== VIPAS39 VPS33B interacting protein, apical-basolateral polarity regulator, spe-39 homolog, Chlorocebus sabaeus ==

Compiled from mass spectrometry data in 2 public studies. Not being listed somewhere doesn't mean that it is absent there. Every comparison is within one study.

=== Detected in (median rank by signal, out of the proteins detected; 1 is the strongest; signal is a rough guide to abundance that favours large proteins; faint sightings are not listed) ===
- Vero E6 cells (Chlorocebus sabaeus with Severe acute respiratory syndrome coronavirus 2)  no. 3600 of 6100 (1 study)
- COS-7 cells  no. 4100 of 7900 (1 study)
- Vero E6 cells  no. 3700 of 6100 (1 study)